Title: Streptococcus pneumoniae Pyridoxal 5'-phosphate synthase subunit PdxT (pdxT)

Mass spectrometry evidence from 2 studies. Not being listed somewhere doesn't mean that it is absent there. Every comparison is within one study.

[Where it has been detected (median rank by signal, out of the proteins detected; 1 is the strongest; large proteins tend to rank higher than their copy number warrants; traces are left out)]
* cultured cells [rank 540 of 1300 (1 study)]

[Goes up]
* in vivo-mimicking metal medium (IVM-CDM) vs standard CDM — Streptococcus pneumoniae strain BHN100 cultured to exponential phase — 2.5-fold (n=3)

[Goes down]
* in vivo-mimicking metal medium (IVM-CDM) vs standard CDM — Streptococcus pneumoniae strain BHN418 cultured to exponential phase — 2.2-fold (n=3)